Title: Protein differences between cells dissociated from mouse thymus and spleen (rows 1–180 of 1800)

Cells released mechanically from mouse thymus and spleen were lysed whole and compared by label-free mass spectrometry. The thymus is dominated by developing T cells, whereas the spleen contains mature B and T cells, myeloid cells and many red blood cells.

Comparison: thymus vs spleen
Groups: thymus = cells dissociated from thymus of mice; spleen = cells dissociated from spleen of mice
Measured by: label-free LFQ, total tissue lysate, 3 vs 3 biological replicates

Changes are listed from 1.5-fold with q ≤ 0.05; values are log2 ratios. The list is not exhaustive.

Of 3684 proteins tested, 781 were higher and 1019 lower in “thymus” than in “spleen”.

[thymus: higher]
{"Gene name": "Cdk1", "Accession": "P11440", "Protein": "Cyclin-dependent kinase 1", "Log2 fold change": "+6.9", "Same direction in": "3/3", "q": "4e-06"}
{"Gene name": "Ncaph", "Accession": "Q8C156", "Protein": "Condensin complex subunit 2", "Log2 fold change": "+6.7", "Same direction in": "3/3", "q": "3e-06"}
{"Gene name": "Hdac7", "Accession": "Q8C2B3", "Protein": "Histone deacetylase 7", "Log2 fold change": "+5.6", "Same direction in": "3/3", "q": "6e-06"}
{"Gene name": "Smc4", "Accession": "Q8CG47", "Protein": "Structural maintenance of chromosomes protein 4", "Log2 fold change": "+5.5", "Same direction in": "3/3", "q": "1e-05"}
{"Gene name": "Cep97", "Accession": "Q9CZ62", "Protein": "Centrosomal protein of 97 kDa", "Log2 fold change": "+4.8", "Same direction in": "3/3", "q": 0.0001}
{"Gene name": "Themis", "Accession": "Q8BGW0", "Protein": "Protein THEMIS", "Log2 fold change": "+4.5", "Same direction in": "3/3", "q": "2e-07"}
{"Gene name": "Lig1", "Accession": "P37913", "Protein": "DNA ligase 1", "Log2 fold change": "+4.5", "Same direction in": "3/3", "q": "2e-07"}
{"Gene name": "Ncapd2", "Accession": "Q8K2Z4", "Protein": "Condensin complex subunit 1", "Log2 fold change": "+4.5", "Same direction in": "3/3", "q": "7e-07"}
{"Gene name": "Gemin5", "Accession": "Q8BX17", "Protein": "Gem-associated protein 5", "Log2 fold change": "+4.2", "Same direction in": "3/3", "q": "7e-05"}
{"Gene name": "Rrm1", "Accession": "P07742", "Protein": "Ribonucleoside-diphosphate reductase large subunit", "Log2 fold change": "+4.1", "Same direction in": "3/3", "q": "4e-06"}
{"Gene name": "Ldhb", "Accession": "P16125", "Protein": "L-lactate dehydrogenase B chain", "Log2 fold change": "+4.1", "Same direction in": "3/3", "q": "3e-06"}
{"Gene name": "Maoa", "Accession": "Q64133", "Protein": "Amine oxidase [flavin-containing] A", "Log2 fold change": "+4.0", "Same direction in": "3/3", "q": 0.0001}
{"Gene name": "Atl2", "Accession": "Q6PA06", "Protein": "Atlastin-2", "Log2 fold change": "+3.9", "Same direction in": "3/3", "q": "6e-05"}
{"Gene name": "Satb1", "Accession": "Q60611", "Protein": "DNA-binding protein SATB1", "Log2 fold change": "+3.9", "Same direction in": "3/3", "q": "3e-05"}
{"Gene name": "Sh2d1a", "Accession": "O88890", "Protein": "SH2 domain-containing protein 1A", "Log2 fold change": "+3.9", "Same direction in": "3/3", "q": "6e-05"}
{"Gene name": "Smc2", "Accession": "Q8CG48", "Protein": "Structural maintenance of chromosomes protein 2", "Log2 fold change": "+3.8", "Same direction in": "3/3", "q": "3e-06"}
{"Gene name": "Camk4", "Accession": "P08414", "Protein": "Calcium/calmodulin-dependent protein kinase type IV", "Log2 fold change": "+3.5", "Same direction in": "3/3", "q": "4e-07"}
{"Gene name": "Tcf7", "Accession": "Q00417", "Protein": "Transcription factor 7", "Log2 fold change": "+3.5", "Same direction in": "3/3", "q": "3e-05"}
{"Gene name": "Pfkm", "Accession": "P47857", "Protein": "ATP-dependent 6-phosphofructokinase, muscle type", "Log2 fold change": "+3.5", "Same direction in": "3/3", "q": 0.0008}
{"Gene name": "Cd8b", "Accession": "P10300", "Protein": "T-cell surface glycoprotein CD8 beta chain", "Log2 fold change": "+3.4", "Same direction in": "3/3", "q": "6e-06"}
{"Gene name": "Lef1", "Accession": "P27782", "Protein": "Lymphoid enhancer-binding factor 1", "Log2 fold change": "+3.4", "Same direction in": "3/3", "q": "3e-05"}
{"Gene name": "Cbl", "Accession": "P22682", "Protein": "E3 ubiquitin-protein ligase CBL", "Log2 fold change": "+3.3", "Same direction in": "3/3", "q": 0.0001}
{"Gene name": "Msh6", "Accession": "P54276", "Protein": "DNA mismatch repair protein Msh6", "Log2 fold change": "+3.3", "Same direction in": "3/3", "q": "7e-07"}
{"Gene name": "Fkbp5", "Accession": "Q64378", "Protein": "Peptidyl-prolyl cis-trans isomerase FKBP5", "Log2 fold change": "+3.2", "Same direction in": "3/3", "q": "2e-07"}
{"Gene name": "Tmlhe", "Accession": "Q91ZE0", "Protein": "Trimethyllysine dioxygenase, mitochondrial", "Log2 fold change": "+3.2", "Same direction in": "3/3", "q": 0.0002}
{"Gene name": "Mier1", "Accession": "Q5UAK0", "Protein": "Mesoderm induction early response protein 1", "Log2 fold change": "+3.1", "Same direction in": "3/3", "q": 0.0002}
{"Gene name": "Ubash3a", "Accession": "Q3V3E1", "Protein": "Ubiquitin-associated and SH3 domain-containing protein A", "Log2 fold change": "+3.1", "Same direction in": "3/3", "q": 0.0004}
{"Gene name": "Hnrnpll", "Accession": "Q921F4", "Protein": "Heterogeneous nuclear ribonucleoprotein L-like", "Log2 fold change": "+3.1", "Same direction in": "3/3", "q": "1e-05"}
{"Gene name": "Dck", "Accession": "P43346", "Protein": "Deoxycytidine kinase", "Log2 fold change": "+3.0", "Same direction in": "3/3", "q": "3e-05"}
{"Gene name": "Cdk2", "Accession": "P97377", "Protein": "Cyclin-dependent kinase 2", "Log2 fold change": "+2.9", "Same direction in": "3/3", "q": "1e-05"}
{"Gene name": "Cd28", "Accession": "P31041", "Protein": "T-cell-specific surface glycoprotein CD28", "Log2 fold change": "+2.9", "Same direction in": "3/3", "q": "4e-06"}
{"Gene name": "Mcm5", "Accession": "P49718", "Protein": "DNA replication licensing factor MCM5", "Log2 fold change": "+2.9", "Same direction in": "3/3", "q": "7e-07"}
{"Gene name": "Eif4h", "Accession": "Q9WUK2", "Protein": "Eukaryotic translation initiation factor 4H", "Log2 fold change": "+2.9", "Same direction in": "3/3", "q": "1e-06"}
{"Gene name": "Csrp1", "Accession": "P97315", "Protein": "Cysteine and glycine-rich protein 1", "Log2 fold change": "+2.8", "Same direction in": "3/3", "q": "4e-07"}
{"Gene name": "Dnajb4", "Accession": "Q9D832", "Protein": "DnaJ homolog subfamily B member 4", "Log2 fold change": "+2.7", "Same direction in": "3/3", "q": 0.007}
{"Gene name": "Bsg", "Accession": "P18572", "Protein": "Basigin", "Log2 fold change": "+2.7", "Same direction in": "3/3", "q": 0.0001}
{"Gene name": "Wdhd1", "Accession": "P59328", "Protein": "WD repeat and HMG-box DNA-binding protein 1", "Log2 fold change": "+2.7", "Same direction in": "3/3", "q": "3e-05"}
{"Gene name": "Pola1", "Accession": "P33609", "Protein": "DNA polymerase alpha catalytic subunit", "Log2 fold change": "+2.7", "Same direction in": "3/3", "q": "6e-06"}
{"Gene name": "Cks2", "Accession": "P56390", "Protein": "Cyclin-dependent kinases regulatory subunit 2", "Log2 fold change": "+2.7", "Same direction in": "3/3", "q": 0.001}
{"Gene name": "Ada", "Accession": "P03958", "Protein": "Adenosine deaminase", "Log2 fold change": "+2.7", "Same direction in": "3/3", "q": "4e-07"}
{"Gene name": "Prim1", "Accession": "P20664", "Protein": "DNA primase small subunit", "Log2 fold change": "+2.7", "Same direction in": "3/3", "q": "6e-06"}
{"Gene name": "Thy1", "Accession": "P01831", "Protein": "Thy-1 membrane glycoprotein", "Log2 fold change": "+2.6", "Same direction in": "3/3", "q": "3e-06"}
{"Gene name": "Mcm6", "Accession": "P97311", "Protein": "DNA replication licensing factor MCM6", "Log2 fold change": "+2.6", "Same direction in": "3/3", "q": "6e-07"}
{"Gene name": "Aldh7a1", "Accession": "Q9DBF1", "Protein": "Alpha-aminoadipic semialdehyde dehydrogenase", "Log2 fold change": "+2.6", "Same direction in": "3/3", "q": "2e-06"}
{"Gene name": "Lat", "Accession": "O54957", "Protein": "Linker for activation of T-cells family member 1", "Log2 fold change": "+2.6", "Same direction in": "3/3", "q": "1e-05"}

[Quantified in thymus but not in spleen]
{"Gene": "Endou", "Accession": "Q3V188", "Name": "Uridylate-specific endoribonuclease", "Replicates detected": "3/3"}
{"Gene": "Rrm2", "Accession": "P11157", "Name": "Ribonucleoside-diphosphate reductase subunit M2", "Replicates detected": "3/3"}
{"Gene": "Dntt", "Accession": "P09838", "Name": "DNA nucleotidylexotransferase", "Replicates detected": "3/3"}
{"Gene": "Arpp21", "Accession": "Q9DCB4", "Name": "cAMP-regulated phosphoprotein 21", "Replicates detected": "3/3"}
{"Gene": "Ube2c", "Accession": "Q9D1C1", "Name": "Ubiquitin-conjugating enzyme E2 C", "Replicates detected": "3/3"}
{"Gene": "Tyms", "Accession": "P07607", "Name": "Thymidylate synthase", "Replicates detected": "3/3"}
{"Gene": "Pbk", "Accession": "Q9JJ78", "Name": "Lymphokine-activated killer T-cell-originated protein kinase", "Replicates detected": "3/3"}
{"Gene": "Srbd1", "Accession": "Q497V5", "Name": "S1 RNA-binding domain-containing protein 1", "Replicates detected": "3/3"}
{"Gene": "Trim56", "Accession": "Q80VI1", "Name": "E3 ubiquitin-protein ligase TRIM56", "Replicates detected": "3/3"}
{"Gene": "Elp4", "Accession": "Q9ER73", "Name": "Elongator complex protein 4", "Replicates detected": "3/3"}
{"Gene": "Dnajc6", "Accession": "Q80TZ3", "Name": "Auxilin", "Replicates detected": "3/3"}
{"Gene": "Ppp1r14b", "Accession": "Q62084", "Name": "Protein phosphatase 1 regulatory subunit 14B", "Replicates detected": "3/3"}
{"Gene": "Impa2", "Accession": "Q91UZ5", "Name": "Inositol monophosphatase 2", "Replicates detected": "3/3"}
{"Gene": "Kif15", "Accession": "Q6P9L6", "Name": "Kinesin-like protein KIF15", "Replicates detected": "3/3"}
{"Gene": "Scrib", "Accession": "Q80U72", "Name": "Protein scribble homolog", "Replicates detected": "3/3"}
{"Gene": "Dnph1", "Accession": "Q80VJ3", "Name": "5-hydroxymethyl-dUMP N-hydrolase", "Replicates detected": "3/3"}
{"Gene": "Setd7", "Accession": "Q8VHL1", "Name": "Histone-lysine N-methyltransferase SETD7", "Replicates detected": "3/3"}
{"Gene": "Emb", "Accession": "P21995", "Name": "Embigin", "Replicates detected": "3/3"}
{"Gene": "Eif4ebp2", "Accession": "P70445", "Name": "Eukaryotic translation initiation factor 4E-binding protein 2", "Replicates detected": "3/3"}
{"Gene": "Prkg1", "Accession": "P0C605", "Name": "cGMP-dependent protein kinase 1", "Replicates detected": "3/3"}
{"Gene": "Gins4", "Accession": "Q99LZ3", "Name": "DNA replication complex GINS protein SLD5", "Replicates detected": "3/3"}
{"Gene": "Aqp11", "Accession": "Q8BHH1", "Name": "Aquaporin-11", "Replicates detected": "3/3"}
{"Gene": "Scin", "Accession": "Q60604", "Name": "Scinderin", "Replicates detected": "3/3"}
{"Gene": "Lyar", "Accession": "Q08288", "Name": "Cell growth-regulating nucleolar protein", "Replicates detected": "3/3"}
{"Gene": "Edc3", "Accession": "Q8K2D3", "Name": "Enhancer of mRNA-decapping protein 3", "Replicates detected": "3/3"}
{"Gene": "Ercc6l", "Accession": "Q8BHK9", "Name": "DNA excision repair protein ERCC-6-like", "Replicates detected": "3/3"}
{"Gene": "Mrps26", "Accession": "Q80ZS3", "Name": "Small ribosomal subunit protein mS26", "Replicates detected": "3/3"}
{"Gene": "Dennd4c", "Accession": "A6H8H2", "Name": "DENN domain-containing protein 4C", "Replicates detected": "3/3"}
{"Gene": "Trmt2a", "Accession": "Q8BNV1", "Name": "tRNA (uracil-5-)-methyltransferase homolog A", "Replicates detected": "3/3"}
{"Gene": "Fam32a", "Accession": "Q9CR80", "Name": "Protein FAM32A", "Replicates detected": "3/3"}
{"Gene": "Desi1", "Accession": "Q9CQT7", "Name": "Desumoylating isopeptidase 1", "Replicates detected": "3/3"}
{"Gene": "Hmgcs1", "Accession": "Q8JZK9", "Name": "Hydroxymethylglutaryl-CoA synthase, cytoplasmic", "Replicates detected": "3/3"}
{"Gene": "Chaf1a", "Accession": "Q9QWF0", "Name": "Chromatin assembly factor 1 subunit A", "Replicates detected": "3/3"}
{"Gene": "Pdxp", "Accession": "P60487", "Name": "Chronophin", "Replicates detected": "3/3"}
{"Gene": "Utp25", "Accession": "Q8BTT6", "Name": "U3 small nucleolar RNA-associated protein 25 homolog", "Replicates detected": "3/3"}
{"Gene": "Cip2a", "Accession": "Q8BWY9", "Name": "Protein CIP2A", "Replicates detected": "3/3"}
{"Gene": "Ccnd3", "Accession": "P30282", "Name": "G1/S-specific cyclin-D3", "Replicates detected": "3/3"}
{"Gene": "Fbxl12", "Accession": "Q9EPX5", "Name": "F-box/LRR-repeat protein 12", "Replicates detected": "3/3"}
{"Gene": "Kpna2", "Accession": "P52293", "Name": "Importin subunit alpha-1", "Replicates detected": "3/3"}
{"Gene": "Cdk17", "Accession": "Q8K0D0", "Name": "Cyclin-dependent kinase 17", "Replicates detected": "3/3"}
{"Gene": "Nck2", "Accession": "O55033", "Name": "Cytoplasmic protein NCK2", "Replicates detected": "3/3"}
{"Gene": "Tubb3", "Accession": "Q9ERD7", "Name": "Tubulin beta-3 chain", "Replicates detected": "3/3"}
{"Gene": "Chaf1b", "Accession": "Q9D0N7", "Name": "Chromatin assembly factor 1 subunit B", "Replicates detected": "3/3"}
{"Gene": "Cdkn2c", "Accession": "Q60772", "Name": "Cyclin-dependent kinase 4 inhibitor C", "Replicates detected": "3/3"}
{"Gene": "Rgcc", "Accession": "Q9DBX1", "Name": "Regulator of cell cycle RGCC", "Replicates detected": "3/3"}

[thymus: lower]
{"Gene": "Ltf", "Protein id": "P08071", "Protein name": "Lactotransferrin", "Log2 fold change": -8.5, "Same direction in": "3/3", "q": "3e-05"}
{"Gene": "Ephx1", "Protein id": "Q9D379", "Protein name": "Epoxide hydrolase 1", "Log2 fold change": -7.6, "Same direction in": "3/3", "q": "2e-05"}
{"Gene": "Chil3", "Protein id": "O35744", "Protein name": "Chitinase-like protein 3", "Log2 fold change": -6.7, "Same direction in": "3/3", "q": "4e-06"}
{"Gene": "Ngp", "Protein id": "O08692", "Protein name": "Neutrophilic granule protein", "Log2 fold change": -6.7, "Same direction in": "3/3", "q": "6e-05"}
{"Gene": "Anxa3", "Protein id": "O35639", "Protein name": "Annexin A3", "Log2 fold change": -6.3, "Same direction in": "2/2", "q": "7e-05"}
{"Gene": "Pygl", "Protein id": "Q9ET01", "Protein name": "Glycogen phosphorylase, liver form", "Log2 fold change": -6.2, "Same direction in": "3/3", "q": 0.0001}
{"Gene": "Cd74", "Protein id": "P04441", "Protein name": "H-2 class II histocompatibility antigen gamma chain", "Log2 fold change": -6.1, "Same direction in": "3/3", "q": "1e-06"}
{"Gene": "Slc4a1", "Protein id": "P04919", "Protein name": "Band 3 anion transport protein", "Log2 fold change": -6.0, "Same direction in": "3/3", "q": "7e-07"}
{"Gene": "Ighm", "Protein id": "P01872", "Protein name": "Immunoglobulin heavy constant mu", "Log2 fold change": -5.9, "Same direction in": "3/3", "q": "2e-05"}
{"Gene": "Swap70", "Protein id": "Q6A028", "Protein name": "Switch-associated protein 70", "Log2 fold change": -5.9, "Same direction in": "3/3", "q": "2e-07"}
{"Gene": "Ca2", "Protein id": "P00920", "Protein name": "Carbonic anhydrase 2", "Log2 fold change": -5.8, "Same direction in": "3/3", "q": "8e-05"}
{"Gene": "Serpinb1a", "Protein id": "Q9D154", "Protein name": "Leukocyte elastase inhibitor A", "Log2 fold change": -5.6, "Same direction in": "3/3", "q": "2e-07"}
{"Gene": "Thbs1", "Protein id": "P35441", "Protein name": "Thrombospondin-1", "Log2 fold change": -5.6, "Same direction in": "2/2", "q": 0.0002}
{"Gene": "Tgm2", "Protein id": "P21981", "Protein name": "Protein-glutamine gamma-glutamyltransferase 2", "Log2 fold change": -5.5, "Same direction in": "3/3", "q": "1e-05"}
{"Gene": "Itpr3", "Protein id": "P70227", "Protein name": "Inositol 1,4,5-trisphosphate-gated calcium channel ITPR3", "Log2 fold change": -5.5, "Same direction in": "3/3", "q": "3e-05"}
{"Gene": "Anxa1", "Protein id": "P10107", "Protein name": "Annexin A1", "Log2 fold change": -5.3, "Same direction in": "3/3", "q": "2e-05"}
{"Gene": "S100a9", "Protein id": "P31725", "Protein name": "Protein S100-A9", "Log2 fold change": -5.2, "Same direction in": "2/2", "q": "2e-05"}
{"Gene": "Pakap", "Protein id": "O54931", "Protein name": "PALM2-AKAP2 fusion protein", "Log2 fold change": -5.2, "Same direction in": "3/3", "q": 0.01}
{"Gene": "Ubr4", "Protein id": "A2AN08", "Protein name": "E3 ubiquitin-protein ligase UBR4", "Log2 fold change": -5.1, "Same direction in": "2/2", "q": "1e-05"}
{"Gene": "Blvrb", "Protein id": "Q923D2", "Protein name": "Flavin reductase (NADPH)", "Log2 fold change": -5.1, "Same direction in": "3/3", "q": "2e-07"}
{"Gene": "Tmsb4x", "Protein id": "P20065", "Protein name": "Thymosin beta-4", "Log2 fold change": -4.9, "Same direction in": "3/3", "q": "4e-05"}
{"Gene": "Rasa3", "Protein id": "Q60790", "Protein name": "Ras GTPase-activating protein 3", "Log2 fold change": -4.7, "Same direction in": "2/2", "q": "2e-05"}
{"Gene": "Hvcn1", "Protein id": "Q3U2S8", "Protein name": "Voltage-gated hydrogen channel 1", "Log2 fold change": -4.7, "Same direction in": "3/3", "q": "2e-05"}
{"Gene": "Ifi30", "Protein id": "Q9ESY9", "Protein name": "Gamma-interferon-inducible lysosomal thiol reductase", "Log2 fold change": -4.7, "Same direction in": "2/2", "q": "3e-06"}
{"Gene": "Acsf2", "Protein id": "Q8VCW8", "Protein name": "Medium-chain acyl-CoA ligase ACSF2, mitochondrial", "Log2 fold change": -4.7, "Same direction in": "3/3", "q": "2e-07"}
{"Gene": "Itgam", "Protein id": "P05555", "Protein name": "Integrin alpha-M", "Log2 fold change": -4.6, "Same direction in": "3/3", "q": "3e-05"}
{"Gene": "Plcg2", "Protein id": "Q8CIH5", "Protein name": "1-phosphatidylinositol 4,5-bisphosphate phosphodiesterase gamma-2", "Log2 fold change": -4.6, "Same direction in": "3/3", "q": "4e-06"}
{"Gene": "Selenbp1/Selenbp2", "Protein id": "P17563", "Protein name": "Methanethiol oxidase", "Log2 fold change": -4.5, "Same direction in": "2/2", "q": 0.003}
{"Gene": "Vcl", "Protein id": "Q64727", "Protein name": "Vinculin", "Log2 fold change": -4.5, "Same direction in": "3/3", "q": "2e-05"}
{"Gene": "Mpo", "Protein id": "P11247", "Protein name": "Myeloperoxidase", "Log2 fold change": -4.5, "Same direction in": "3/3", "q": "6e-06"}
{"Gene": "Bin1", "Protein id": "O08539", "Protein name": "Myc box-dependent-interacting protein 1", "Log2 fold change": -4.4, "Same direction in": "3/3", "q": "4e-06"}
{"Gene": "Pyhin1/Ifi214", "Protein id": "Q8BV49", "Protein name": "Pyrin and HIN domain-containing protein 1", "Log2 fold change": -4.4, "Same direction in": "3/3", "q": 0.001}
{"Gene": "Vwa8", "Protein id": "Q8CC88", "Protein name": "von Willebrand factor A domain-containing protein 8", "Log2 fold change": -4.4, "Same direction in": "3/3", "q": "5e-06"}
{"Gene": "Samhd1", "Protein id": "Q60710", "Protein name": "Deoxynucleoside triphosphate triphosphohydrolase SAMHD1", "Log2 fold change": -4.4, "Same direction in": "3/3", "q": "2e-07"}
{"Gene": "Ranbp2", "Protein id": "Q9ERU9", "Protein name": "E3 SUMO-protein ligase RanBP2", "Log2 fold change": -4.4, "Same direction in": "2/2", "q": 0.0002}
{"Gene": "Mzb1", "Protein id": "Q9D8I1", "Protein name": "Marginal zone B- and B1-cell-specific protein", "Log2 fold change": -4.3, "Same direction in": "3/3", "q": 0.002}
{"Gene": "Igkc", "Protein id": "P01837", "Protein name": "Immunoglobulin kappa constant", "Log2 fold change": -4.3, "Same direction in": "2/2", "q": "1e-05"}
{"Gene": "H2-Ab1", "Protein id": "P14483", "Protein name": "H-2 class II histocompatibility antigen, A beta chain", "Log2 fold change": -4.2, "Same direction in": "3/3", "q": "2e-07"}
{"Gene": "Vim", "Protein id": "P20152", "Protein name": "Vimentin", "Log2 fold change": -4.2, "Same direction in": "3/3", "q": "7e-07"}
{"Gene": "Pld4", "Protein id": "Q8BG07", "Protein name": "5'-3' exonuclease PLD4", "Log2 fold change": -4.1, "Same direction in": "2/2", "q": "3e-05"}
{"Gene": "Eif4a2", "Protein id": "P10630", "Protein name": "Eukaryotic initiation factor 4A-II", "Log2 fold change": -4.0, "Same direction in": "3/3", "q": "3e-05"}
{"Gene": "H2-Aa", "Protein id": "P14438", "Protein name": "H-2 class II histocompatibility antigen, A-U alpha chain", "Log2 fold change": -4.0, "Same direction in": "3/3", "q": "2e-05"}
{"Gene": "Snx5", "Protein id": "Q9D8U8", "Protein name": "Sorting nexin-5", "Log2 fold change": -4.0, "Same direction in": "3/3", "q": "1e-05"}
{"Gene": "Ublcp1", "Protein id": "Q8BGR9", "Protein name": "Ubiquitin-like domain-containing CTD phosphatase 1", "Log2 fold change": -4.0, "Same direction in": "3/3", "q": "8e-06"}
{"Gene": "Gpd1l", "Protein id": "Q3ULJ0", "Protein name": "Glycerol-3-phosphate dehydrogenase 1-like protein", "Log2 fold change": -3.8, "Same direction in": "3/3", "q": "4e-06"}

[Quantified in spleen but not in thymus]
{"Gene name": "Ms4a1", "Accession": "P19437", "Protein": "B-lymphocyte antigen CD20", "Replicates detected": "3/3"}
{"Gene name": "Wdfy4", "Accession": "E9Q2M9", "Protein": "WD repeat- and FYVE domain-containing protein 4", "Replicates detected": "3/3"}
{"Gene name": "Hmox1", "Accession": "P14901", "Protein": "Heme oxygenase 1", "Replicates detected": "3/3"}
{"Gene name": "H2-Eb1", "Accession": "P04230", "Protein": "H-2 class II histocompatibility antigen, E-B beta chain", "Replicates detected": "3/3"}
{"Gene name": "P01881", "Accession": "P01881", "Protein": "Ig delta chain C region secreted form", "Replicates detected": "3/3"}
{"Gene name": "Cd79a", "Accession": "P11911", "Protein": "B-cell antigen receptor complex-associated protein alpha chain", "Replicates detected": "3/3"}
{"Gene name": "Tnfaip8l2", "Accession": "Q9D8Y7", "Protein": "Tumor necrosis factor alpha-induced protein 8-like protein 2", "Replicates detected": "3/3"}
{"Gene name": "Cd38", "Accession": "P56528", "Protein": "ADP-ribosyl cyclase/cyclic ADP-ribose hydrolase 1", "Replicates detected": "3/3"}
{"Gene name": "Fcrla", "Accession": "Q920A9", "Protein": "Fc receptor-like A", "Replicates detected": "3/3"}
{"Gene name": "Bank1", "Accession": "Q80VH0", "Protein": "B-cell scaffold protein with ankyrin repeats", "Replicates detected": "3/3"}
{"Gene name": "Cd180", "Accession": "Q62192", "Protein": "CD180 antigen", "Replicates detected": "3/3"}
{"Gene name": "Camp", "Accession": "P51437", "Protein": "Cathelicidin antimicrobial peptide", "Replicates detected": "3/3"}
{"Gene name": "Btk", "Accession": "P35991", "Protein": "Tyrosine-protein kinase BTK", "Replicates detected": "3/3"}
{"Gene name": "Amy2a5", "Accession": "P00688", "Protein": "Pancreatic alpha-amylase 2a5", "Replicates detected": "3/3"}
{"Gene name": "Cd22", "Accession": "P35329", "Protein": "B-cell receptor CD22", "Replicates detected": "3/3"}
{"Gene name": "Lyn", "Accession": "P25911", "Protein": "Tyrosine-protein kinase Lyn", "Replicates detected": "3/3"}
{"Gene name": "Spcs3", "Accession": "Q6ZWQ7", "Protein": "Signal peptidase complex subunit 3", "Replicates detected": "3/3"}
{"Gene name": "Myl4", "Accession": "P09541", "Protein": "Myosin light chain 4", "Replicates detected": "3/3"}
{"Gene name": "Hexa", "Accession": "P29416", "Protein": "Beta-hexosaminidase subunit alpha", "Replicates detected": "3/3"}
{"Gene name": "Lyz2", "Accession": "P08905", "Protein": "Lysozyme C-2", "Replicates detected": "3/3"}
{"Gene name": "Gda", "Accession": "Q9R111", "Protein": "Guanine deaminase", "Replicates detected": "3/3"}
{"Gene name": "Cd37", "Accession": "Q61470", "Protein": "Leukocyte antigen CD37", "Replicates detected": "3/3"}
{"Gene name": "Fga", "Accession": "E9PV24", "Protein": "Fibrinogen alpha chain", "Replicates detected": "3/3"}
{"Gene name": "Pik3ap1", "Accession": "Q9EQ32", "Protein": "Phosphoinositide 3-kinase adapter protein 1", "Replicates detected": "3/3"}
{"Gene name": "Itga2b", "Accession": "Q9QUM0", "Protein": "Integrin alpha-IIb", "Replicates detected": "3/3"}
{"Gene name": "Cyb5r3", "Accession": "Q9DCN2", "Protein": "NADH-cytochrome b5 reductase 3", "Replicates detected": "3/3"}
{"Gene name": "Casp1", "Accession": "P29452", "Protein": "Caspase-1", "Replicates detected": "3/3"}
{"Gene name": "Hip1r", "Accession": "Q9JKY5", "Protein": "Huntingtin-interacting protein 1-related protein", "Replicates detected": "3/3"}
{"Gene name": "Cd79b", "Accession": "P15530", "Protein": "B-cell antigen receptor complex-associated protein beta chain", "Replicates detected": "3/3"}
{"Gene name": "Hp", "Accession": "Q61646", "Protein": "Haptoglobin", "Replicates detected": "3/3"}
{"Gene name": "Fmo5", "Accession": "P97872", "Protein": "Flavin-containing monooxygenase 5", "Replicates detected": "3/3"}
{"Gene name": "Snx9", "Accession": "Q91VH2", "Protein": "Sorting nexin-9", "Replicates detected": "3/3"}
{"Gene name": "Cd44", "Accession": "P15379", "Protein": "CD44 antigen", "Replicates detected": "3/3"}
{"Gene name": "Ncf4", "Accession": "P97369", "Protein": "Neutrophil cytosol factor 4", "Replicates detected": "3/3"}
{"Gene name": "Cr2", "Accession": "P19070", "Protein": "Complement receptor type 2", "Replicates detected": "3/3"}
{"Gene name": "Sorl1", "Accession": "O88307", "Protein": "Sortilin-related receptor", "Replicates detected": "3/3"}
{"Gene name": "Rexo2", "Accession": "Q9D8S4", "Protein": "Oligoribonuclease, mitochondrial", "Replicates detected": "3/3"}
{"Gene name": "Kynu", "Accession": "Q9CXF0", "Protein": "Kynureninase", "Replicates detected": "3/3"}
{"Gene name": "Pf4", "Accession": "Q9Z126", "Protein": "Platelet factor 4", "Replicates detected": "3/3"}
{"Gene name": "Dok3", "Accession": "Q9QZK7", "Protein": "Docking protein 3", "Replicates detected": "3/3"}
{"Gene name": "S100a4", "Accession": "P07091", "Protein": "Protein S100-A4", "Replicates detected": "3/3"}
{"Gene name": "Rtn1", "Accession": "Q8K0T0", "Protein": "Reticulon-1", "Replicates detected": "3/3"}
{"Gene name": "Selenof", "Accession": "Q9ERR7", "Protein": "Selenoprotein F", "Replicates detected": "3/3"}
{"Gene name": "Haao", "Accession": "Q78JT3", "Protein": "3-hydroxyanthranilate 3,4-dioxygenase", "Replicates detected": "3/3"}
{"Gene name": "Cpq", "Accession": "Q9WVJ3", "Protein": "Carboxypeptidase Q", "Replicates detected": "3/3"}

Higher in thymus are markers of developing T cells (Dntt, Themis, Satb1, Tcf7, Lef1, Cd8b) and of cell division (Cdk1, condensin subunits, Rrm2, Tyms). Higher in spleen are B-cell proteins (CD20, Cd79a, MHC class II, IgM), neutrophil granule proteins (lactotransferrin, Ngp, S100a9) and red cell proteins such as band 3, so the differences largely reflect cell composition.